Aedes aegypti AaeL_AAEL014899 – (3R)-3-hydroxyacyl-CoA dehydrogenase

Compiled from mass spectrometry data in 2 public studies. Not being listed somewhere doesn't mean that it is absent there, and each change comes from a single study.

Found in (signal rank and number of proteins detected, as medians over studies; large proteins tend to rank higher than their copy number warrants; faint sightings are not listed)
  Aag-2 cells (Aedes aegypti with Chikungunya virus) — rank 270 of 1300 (1 study)
  Aag-2 cells — rank 320 of 1400 (1 study)
  midgut — rank 1100 of 2900 (1 study)